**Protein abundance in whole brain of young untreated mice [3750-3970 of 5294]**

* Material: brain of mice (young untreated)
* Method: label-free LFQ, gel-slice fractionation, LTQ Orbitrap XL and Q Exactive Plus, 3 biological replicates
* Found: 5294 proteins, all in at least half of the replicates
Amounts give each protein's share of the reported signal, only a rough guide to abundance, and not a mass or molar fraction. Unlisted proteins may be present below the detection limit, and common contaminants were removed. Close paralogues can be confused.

Rho GTPase-activating protein 12 (Arhgap12) [Q8C0D4]: 5 ppm; Insulin-like growth factor 1 receptor (Igf1r) [Q60751]: 5 ppm; Syntaxin-4 (Stx4) [P70452]: 5 ppm; GTP-binding protein Rit2 (Rit2) [P70425]: 4.9 ppm; SLIT and NTRK-like protein 1 (Slitrk1) [Q810C1]: 4.9 ppm; Myeloid-associated differentiation marker (Myadm) [O35682]: 4.9 ppm; Small ribosomal subunit protein mS27 (Mrps27) [Q8BK72]: 4.9 ppm; Arf-GAP with coiled-coil, ANK repeat and PH domain-containing protein (Acap3) [Q6NXL5]: 4.9 ppm; Laminin subunit beta-1 (Lamb1) [P02469]: 4.9 ppm; Phosphatidylinositol 4,5-bisphosphate 3-kinase catalytic subunit alpha isoform (Pik3ca) [P42337]: 4.9 ppm; Somatostatin (Sst) [P60041]: 4.9 ppm; Inositol polyphosphate-5-phosphatase A (Inpp5a) [Q7TNC9]: 4.9 ppm; Bis(5'-adenosyl)-triphosphatase (Fhit) [O89106]: 4.9 ppm; Protein PALS1 (Pals1) [Q9JLB2]: 4.9 ppm; Protein TANC1 (Tanc1) [Q0VGY8]: 4.9 ppm; Cold shock domain-containing protein C2 (Csdc2) [Q91YQ3]: 4.9 ppm; Oxysterol-binding protein-related protein 3 (Osbpl3) [Q9DBS9]: 4.9 ppm; Beclin-1 (Becn1) [O88597]: 4.9 ppm; YTH domain-containing family protein 2 (Ythdf2) [Q91YT7]: 4.9 ppm; Nucleolysin TIAR (Tial1) [P70318]: 4.9 ppm; Cytochrome b-c1 complex subunit 6, mitochondrial (Uqcrh) [P99028]: 4.9 ppm; Mitochondrial import receptor subunit TOM5 homolog (Tomm5) [B1AXP6]: 4.9 ppm; Eukaryotic initiation factor 4A-III (Eif4a3) [Q91VC3]: 4.9 ppm; Small nuclear ribonucleoprotein G (Snrpg) [P62309]: 4.9 ppm; Golgin subfamily A member 1 (Golga1) [Q9CW79]: 4.9 ppm; Forkhead box protein K1 (Foxk1) [P42128]: 4.8 ppm.
Elongator complex protein 4 (Elp4) [Q9ER73]: 4.8 ppm; 2-hydroxyacyl-CoA lyase 2 (Ilvbl) [Q8BU33]: 4.8 ppm; Beta-1-syntrophin (Sntb1) [Q99L88]: 4.8 ppm; Ran-binding protein 10 (Ranbp10) [Q6VN19]: 4.8 ppm; DENN domain-containing protein 5A (Dennd5a) [Q6PAL8]: 4.8 ppm; Leucine-rich repeat transmembrane protein FLRT2 (Flrt2) [Q8BLU0]: 4.8 ppm; (Lyso)-N-acylphosphatidylethanolamine lipase (Abhd4) [Q8VD66]: 4.8 ppm; Serine/threonine-protein phosphatase 4 regulatory subunit 3A (Ppp4r3a) [Q6P2K6]: 4.8 ppm; Outer mitochondrial transmembrane helix translocase (Atad1) [Q9D5T0]: 4.8 ppm; Vacuolar ATPase assembly integral membrane protein Vma21 (Vma21) [Q78T54]: 4.8 ppm; Insulin receptor substrate 2 (Irs2) [P81122]: 4.8 ppm; Protein tyrosine phosphatase type IVA 1 (Ptp4a1) [Q63739]: 4.8 ppm; RAC-beta serine/threonine-protein kinase (Akt2) [Q60823]: 4.8 ppm; Basal cell adhesion molecule (Bcam) [Q9R069]: 4.8 ppm; Inter alpha-trypsin inhibitor, heavy chain 4 (Itih4) [A6X935]: 4.7 ppm; Sequestosome-1 (Sqstm1) [Q64337]: 4.7 ppm; Tyrosine-protein kinase CSK (Csk) [P41241]: 4.7 ppm; COMM domain-containing protein 4 (Commd4) [Q9CQ02]: 4.7 ppm; Protein transport protein Sec61 subunit alpha isoform 1 (Sec61a1) [P61620]: 4.7 ppm; Cell division cycle protein 23 homolog (Cdc23) [Q8BGZ4]: 4.7 ppm; Calcium-binding protein 39-like (Cab39l) [Q9DB16]: 4.7 ppm; Integrator complex subunit 1 (Ints1) [Q6P4S8]: 4.7 ppm; FERRY endosomal RAB5 effector complex subunit 3 (Ferry3) [Q91YN0]: 4.7 ppm; SAM and SH3 domain-containing protein 1 (Sash1) [P59808]: 4.7 ppm; Ncbp2 antisense 2 (head to head) (Ncbp2as2) [A0A0J9YTR2]: 4.7 ppm; Pleckstrin homology domain-containing family A member 6 (Plekha6) [Q7TQG1]: 4.7 ppm.
Transmembrane protein 121B (Tmem121b) [Q99MX7]: 4.7 ppm; Calcium load-activated calcium channel (Tmco1) [Q921L3]: 4.7 ppm; BAG family molecular chaperone regulator 1 (Bag1) [Q60739]: 4.7 ppm; Complement factor H (Cfh) [P06909]: 4.7 ppm; Transforming acidic coiled-coil-containing protein 2 (Tacc2) [Q9JJG0]: 4.7 ppm; Uracil phosphoribosyltransferase homolog (Uprt) [B1AVZ0]: 4.7 ppm; Deoxynucleoside triphosphate triphosphohydrolase SAMHD1 (Samhd1) [Q60710]: 4.7 ppm; E3 ubiquitin-protein ligase MARCHF5 (Marchf5) [Q3KNM2]: 4.7 ppm; Protein archease (Zbtb8os) [Q505B7]: 4.6 ppm; Protein FAM131B (Fam131b) [Q3TY60]: 4.6 ppm; Histone-binding protein RBBP7 (Rbbp7) [Q60973]: 4.6 ppm; Small ribosomal subunit protein bS16m (Mrps16) [Q9CPX7]: 4.6 ppm; Sodium bicarbonate cotransporter 3 (Slc4a7) [Q8BTY2]: 4.6 ppm; Vesicle-associated membrane protein 3 (Vamp3) [P63024]: 4.6 ppm; Ubiquitin-conjugating enzyme E2 G1 (Ube2g1) [P62254]: 4.6 ppm; Methylthioribulose-1-phosphate dehydratase (Apip) [Q9WVQ5]: 4.6 ppm; D-aminoacyl-tRNA deacylase 2 (Dtd2) [Q8BHA3]: 4.6 ppm; unspecific monooxygenase (Cyp2j9) [Q924D1]: 4.6 ppm; Large ribosomal subunit protein mL50 (Mrpl50) [Q8VDT9]: 4.6 ppm; Cell division cycle protein 16 homolog (Cdc16) [Q8R349]: 4.6 ppm; Protein canopy homolog 3 (Cnpy3) [Q9DAU1]: 4.6 ppm; Ras-related protein Rap-2c (Rap2c) [Q8BU31]: 4.6 ppm; Dedicator of cytokinesis protein 2 (Dock2) [Q8C3J5]: 4.6 ppm; Son of sevenless homolog 2 (Sos2) [Q02384]: 4.6 ppm; Cysteine-rich protein 1 (Crip1) [P63254]: 4.6 ppm; Small ribosomal subunit protein bS1m (Mrps28) [Q9CY16]: 4.6 ppm.
Signal transducer and activator of transcription 5B (Stat5b/Stat5a) [P42232]: 4.6 ppm; von Willebrand factor A domain-containing protein 5A (AW551984) [Q8BGF0]: 4.6 ppm; Protein argonaute-1 (Ago1) [Q8CJG1]: 4.6 ppm; YTH domain-containing family protein 3 (Ythdf3) [Q8BYK6]: 4.6 ppm; N-acetylaspartate synthetase (Nat8l) [Q3UGX3]: 4.6 ppm; Small ribosomal subunit protein bS21m (Mrps21) [P58059]: 4.6 ppm; Transmembrane protein 126A (Tmem126a) [Q9D8Y1]: 4.5 ppm; Ankyrin repeat domain-containing protein 63 (Ankrd63) [A2ARS0]: 4.5 ppm; Uridine-cytidine kinase-like 1 (Uckl1) [Q91YL3]: 4.5 ppm; Importin subunit alpha-7 (Kpna6) [O35345]: 4.5 ppm; Methionine aminopeptidase 1 (Metap1) [Q8BP48]: 4.5 ppm; R3H domain containing 1 (R3hdm1) [E9Q9Q2]: 4.5 ppm; COMM domain-containing protein 1 (Commd1) [Q8K4M5]: 4.5 ppm; Large ribosomal subunit protein bL9m (Mrpl9) [Q99N94]: 4.5 ppm; Signal peptidase complex catalytic subunit SEC11C (Sec11c) [Q9D8V7]: 4.5 ppm; A-kinase anchor protein SPHKAP (Sphkap) [Q6NSW3]: 4.5 ppm; Non-histone chromosomal protein HMG-17 (Hmgn2) [P09602]: 4.5 ppm; CDK5 regulatory subunit-associated protein 3 (Cdk5rap3) [Q99LM2]: 4.5 ppm; OTU domain-containing protein 7A (Otud7a) [Q8R554]: 4.5 ppm; Janus kinase and microtubule interacting protein 2 (Jakmip2) [D3YXK0]: 4.5 ppm; WW domain-containing oxidoreductase (Wwox) [Q91WL8]: 4.5 ppm; Cysteine-rich and transmembrane domain-containing protein 1 (Cystm1) [Q8K353]: 4.5 ppm; Phospholipid-transporting ATPase IB (Atp8a2) [P98200]: 4.5 ppm; U2 snRNP-associated SURP motif-containing protein (U2surp) [Q6NV83]: 4.5 ppm; N-acetylglucosamine-6-phosphate deacetylase (Amdhd2) [Q8JZV7]: 4.5 ppm; G protein-activated inward rectifier potassium channel 1 (Kcnj3) [P63250]: 4.5 ppm.
Serine protease HTRA2, mitochondrial (Htra2) [Q9JIY5]: 4.5 ppm; Protein-L-isoaspartate O-methyltransferase domain-containing protein 1 (Pcmtd1) [P59913]: 4.5 ppm; N-alpha-acetyltransferase 30 (Naa30) [Q8CES0]: 4.5 ppm; Tubulin--tyrosine ligase (Ttl) [P38585]: 4.4 ppm; RING finger protein 141 (Rnf141) [Q99MB7]: 4.4 ppm; Small ribosomal subunit protein mS22 (Mrps22) [Q9CXW2]: 4.4 ppm; Desumoylating isopeptidase 1 (Desi1) [Q9CQT7]: 4.4 ppm; Coronin-2A (Coro2a) [Q8C0P5]: 4.4 ppm; Apoptosis-associated speck-like protein containing a CARD (Pycard) [Q9EPB4]: 4.4 ppm; Fibroblast growth factor receptor 3 (Fgfr3) [Q61851]: 4.4 ppm; Neuropilin-2 (Nrp2) [O35375]: 4.4 ppm; Glypican-4 (Gpc4) [P51655]: 4.4 ppm; 2-hydroxyacylsphingosine 1-beta-galactosyltransferase (Ugt8) [Q64676]: 4.4 ppm; Alpha-taxilin (Txlna) [Q6PAM1]: 4.4 ppm; Ubiquitin carboxyl-terminal hydrolase (Usp31) [E9Q6Y8]: 4.4 ppm; Haloacid dehalogenase-like hydrolase domain-containing 5 (Hdhd5) [Q91WM2]: 4.4 ppm; Mitogen-activated protein kinase kinase kinase kinase 2 (Map4k2) [Q61161]: 4.3 ppm; Glutamyl-tRNA(Gln) amidotransferase subunit A, mitochondrial (Qrsl1) [Q9CZN8]: 4.3 ppm; Peptide-N(4)-(N-acetyl-beta-glucosaminyl)asparagine amidase (Ngly1) [Q9JI78]: 4.3 ppm; Ubiquitin carboxyl-terminal hydrolase MINDY-1 (Mindy1) [Q76LS9]: 4.3 ppm; RIMS-binding protein 2 (Rimbp2) [Q80U40]: 4.3 ppm; Tumor necrosis factor receptor superfamily member 21 (Tnfrsf21) [Q9EPU5]: 4.3 ppm; Xanthine dehydrogenase/oxidase (Xdh) [Q00519]: 4.3 ppm; CCR4-NOT transcription complex subunit 7 (Cnot7) [Q60809]: 4.3 ppm; Synaptotagmin-11 (Syt11) [Q9R0N3]: 4.3 ppm; Adenylate cyclase type 8 (Adcy8) [P97490]: 4.3 ppm.
Phosphatidate phosphatase LPIN2 (Lpin2) [Q99PI5]: 4.3 ppm; Importin-13 (Ipo13) [Q8K0C1]: 4.3 ppm; Ephrin type-A receptor 6 (Epha6) [Q62413]: 4.3 ppm, found in 2 of 3; Conserved oligomeric Golgi complex subunit 4 (Cog4) [Q8R1U1]: 4.3 ppm; Coenzyme Q-binding protein COQ10 homolog B, mitochondrial (Coq10a) [E9Q3H6]: 4.3 ppm; Large ribosomal subunit protein uL11m (Mrpl11) [Q9CQF0]: 4.3 ppm; 2',5'-phosphodiesterase 12 (Pde12) [Q3TIU4]: 4.3 ppm; Alpha-2-HS-glycoprotein (Ahsg) [P29699]: 4.3 ppm, found in 2 of 3; TBC1 domain family member 7 (Tbc1d7) [Q9D0K0]: 4.3 ppm; Adhesion G-protein coupled receptor G1 (Adgrg1) [Q8K209]: 4.3 ppm; GDP-D-glucose phosphorylase 1 (Gdpgp1) [Q3TLS3]: 4.3 ppm; Vacuolar ATPase assembly protein VMA22 (Vma22) [Q8VE99]: 4.3 ppm; Mitogen-activated protein kinase kinase kinase 4 (Map3k4) [O08648]: 4.3 ppm; Prelamin-A/C (Lmna) [P48678]: 4.3 ppm; S phase cyclin A-associated protein in the ER (Scaper) [F8VQ70]: 4.3 ppm; DDB1- and CUL4-associated factor 8 (Dcaf8) [Q8N7N5]: 4.2 ppm; Junction-mediating and -regulatory protein (Jmy) [Q9QXM1]: 4.2 ppm; Secretogranin-1 (Chgb) [P16014]: 4.2 ppm; Charged multivesicular body protein 2b (Chmp2b) [Q8BJF9]: 4.2 ppm; Frataxin, mitochondrial (Fxn) [O35943]: 4.2 ppm; Glycerophosphodiester phosphodiesterase domain-containing protein 5 (Gdpd5) [Q640M6]: 4.2 ppm; Ribosomal protein S6 kinase beta-1 (Rps6kb1) [Q8BSK8]: 4.2 ppm; Thrombospondin-4 (Thbs4) [Q9Z1T2]: 4.2 ppm; Large ribosomal subunit protein uL10m (Mrpl10) [Q3TBW2]: 4.2 ppm; Annexin A4 (Anxa4) [P97429]: 4.2 ppm; Testican-2 (Spock2) [Q9ER58]: 4.2 ppm.
G protein-activated inward rectifier potassium channel 2 (Kcnj6) [P48542]: 4.1 ppm; Serine/threonine-protein kinase LMTK1 (Aatk) [Q80YE4]: 4.1 ppm; Transmembrane 9 superfamily member 3 (Tm9sf3) [Q9ET30]: 4.1 ppm; Glutathione S-transferase Mu 2 (Gstm2) [P15626]: 4.1 ppm; Mitochondrial import receptor subunit TOM20 homolog (Tomm20) [Q9DCC8]: 4.1 ppm; Vezatin (Vezt) [Q3ZK22]: 4.1 ppm; Cold-inducible RNA-binding protein (Cirbp) [P60824]: 4.1 ppm; Zinc transporter ZIP6 (Slc39a6) [Q8C145]: 4.1 ppm; Ribosome quality control complex subunit TCF25 (Tcf25) [Q8R3L2]: 4.1 ppm; Serine/threonine-protein kinase STK11 (Stk11) [Q9WTK7]: 4.1 ppm; Large ribosomal subunit protein uL4m (Mrpl4) [Q9DCU6]: 4.1 ppm; Peptidyl-prolyl cis-trans isomerase-like 3 (Ppil3) [Q9D6L8]: 4.1 ppm; Zinc finger SWIM domain-containing protein 8 (Zswim8) [Q3UHH1]: 4 ppm; Dipeptidyl peptidase 2 (Dpp7) [Q9ET22]: 4 ppm; Voltage-gated monoatomic cation channel TMEM109 (Tmem109) [Q3UBX0]: 4 ppm; Sorting nexin-15 (Snx15) [Q91WE1]: 4 ppm; BH3-interacting domain death agonist (Bid) [P70444]: 4 ppm; Lysosome-associated membrane glycoprotein 5 (Lamp5) [Q9D387]: 4 ppm; High affinity cAMP-specific and IBMX-insensitive 3',5'-cyclic phosphodiesterase 8B (Pde8b) [E9Q4S1]: 4 ppm; Transcription elongation factor SPT4-B (Supt4h1b/Supt4h1a) [Q9Z199]: 4 ppm; TGF-beta-activated kinase 1 and MAP3K7-binding protein 1 (Tab1) [Q8CF89]: 4 ppm; Mitochondrial adenyl nucleotide antiporter SLC25A25 (Slc25a25) [A2ASZ8]: 4 ppm; Tetratricopeptide repeat protein 39C (Ttc39c) [Q8VE09]: 4 ppm; Testis-expressed protein 264 homolog (Tex264) [E9Q137]: 4 ppm; Large ribosomal subunit protein bL28m (Mrpl28) [Q9D1B9]: 4 ppm; Pleckstrin homology domain-containing family B member 1 (Plekhb1) [Q9QYE9]: 4 ppm.
Serine/threonine-protein kinase WNK3 (Wnk3) [Q80XP9]: 4 ppm; Secretogranin-3 (Scg3) [P47867]: 4 ppm; Broad substrate specificity ATP-binding cassette transporter ABCG2 (Abcg2) [Q7TMS5]: 4 ppm; Sodium leak channel NALCN (Nalcn) [Q8BXR5]: 4 ppm; Major facilitator superfamily domain-containing protein 4A (Mfsd4a) [Q6PDC8]: 4 ppm; Ceramide transfer protein (Cert1) [Q9EQG9]: 4 ppm; Leucine-rich repeat and fibronectin type-III domain-containing protein 4 (Lrfn4) [Q80XU8]: 4 ppm; Solute carrier family 35 member F1 (Slc35f1) [Q8BGK5]: 4 ppm; Putative glutathione-specific gamma-glutamylcyclotransferase 2 (Chac2) [Q9CQG1]: 4 ppm; F-BAR and double SH3 domains protein 2 (Fchsd2) [Q3USJ8]: 4 ppm; Microtubule-associated tumor suppressor candidate 2 homolog (Mtus2) [Q3UHD3]: 4 ppm, found in 2 of 3; Ankyrin repeat domain-containing protein 46 (Ankrd46) [Q8BTZ5]: 4 ppm; Cathepsin F (Ctsf) [Q9R013]: 4 ppm; Pre-mRNA-processing factor 40 homolog B (Prpf40b) [Q80W14]: 4 ppm; NPC intracellular cholesterol transporter 2 (Npc2) [Q9Z0J0]: 4 ppm; Leucine-rich repeat and immunoglobulin-like domain-containing nogo receptor-interacting protein 2 (Lingo2) [Q3URE9]: 4 ppm; Regulating synaptic membrane exocytosis protein 3 (Rims3) [Q80U57]: 4 ppm; Metabotropic glutamate receptor 7 (Grm7) [Q68ED2]: 3.9 ppm; 1-acyl-sn-glycerol-3-phosphate acyltransferase epsilon (Agpat5) [Q9D1E8]: 3.9 ppm; Vesicle transport protein USE1 (Use1) [Q9CQ56]: 3.9 ppm; Large ribosomal subunit protein uL15m (Mrpl15) [Q9CPR5]: 3.9 ppm; Microtubule-associated protein 9 (Map9) [Q3TRR0]: 3.9 ppm; Ubiquitin-conjugating enzyme E2 E2 (Ube2e2) [Q91W82]: 3.9 ppm; Cytohesin-3 (Cyth3) [O08967]: 3.9 ppm; Immediate early response 3-interacting protein 1 (Ier3ip1) [Q9CR20]: 3.9 ppm; Cadherin EGF LAG seven-pass G-type receptor 2 (Celsr2) [Q9R0M0]: 3.9 ppm.
Partner of Y14 and mago (Pym1) [Q8CHP5]: 3.9 ppm; Heat shock 70 kDa protein 13 (Hspa13) [Q8BM72]: 3.9 ppm; DnaJ homolog subfamily C member 11 (Dnajc11) [Q5U458]: 3.9 ppm; Regulator of MON1-CCZ1 complex (Rmc1) [Q8VC42]: 3.9 ppm; Serine/threonine-protein kinase 4 (Stk4) [Q9JI11]: 3.9 ppm; Phospholipase A and acyltransferase 3 (Plaat3) [Q8R3U1]: 3.9 ppm; Ribose-phosphate pyrophosphokinase 2 (Prps2) [Q9CS42]: 3.9 ppm; Tectonin beta-propeller repeat containing 2 (Tecpr2) [Q3UH45]: 3.9 ppm; CUB and sushi domain-containing protein 1 (Csmd1) [Q923L3]: 3.9 ppm; Y-box-binding protein 1 (Ybx1) [P62960]: 3.9 ppm; RNA polymerase II-associated protein 1 (Rpap1) [Q80TE0]: 3.9 ppm; bMERB domain-containing protein 1 (Bmerb1) [Q8R1Y2]: 3.9 ppm; Cysteine protease ATG4B (Atg4b) [Q8BGE6]: 3.9 ppm.